**C10orf90 (E2-independent) E3 ubiquitin-conjugating enzyme FATS in Homo sapiens**

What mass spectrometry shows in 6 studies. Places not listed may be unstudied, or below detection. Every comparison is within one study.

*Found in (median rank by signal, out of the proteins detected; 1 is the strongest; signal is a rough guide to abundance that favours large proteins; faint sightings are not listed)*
  chorionic villi | rank 780 of 1500 (1 study)
  decidua | rank 940 of 1900 (1 study)
  LS180 cells | rank 5000 of 11000 (1 study)

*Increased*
  human A673 Ewing sarcoma cells with doxycycline-inducible EWSR1-FLI1 shRNA | doxycycline-induced EWSR1-FLI1 knockdown vs untreated | 1.9x (n=3)
  human Ff-I01 iPSCs differentiated into hepatocyte-like cells in 2D culture | day 13 of differentiation vs day 0 iPSCs | 16x (n=3)
  human Ff-I01 iPSCs differentiated into hepatocyte-like cells in 2D culture | day 17 of differentiation vs day 0 iPSCs | 28x (n=2)
  human Ff-I01 iPSCs differentiated into hepatocyte-like cells in 2D culture | day 21 of differentiation vs day 0 iPSCs | 60x (n=3)
  human MHH-ES-1 Ewing sarcoma cells with doxycycline-inducible EWSR1-FLI1 shRNA | doxycycline-induced EWSR1-FLI1 knockdown vs untreated | 1.6x (n=3)
  human RD-ES Ewing sarcoma cells with doxycycline-inducible EWSR1-FLI1 shRNA | doxycycline-induced EWSR1-FLI1 knockdown vs untreated | 1.9x (n=3)

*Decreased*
  human iPSC-derived cardiomyocytes | day 60 vs day 5 of maturation, cTnC D65A mutant | quantified only in D65A day 5 (n=3)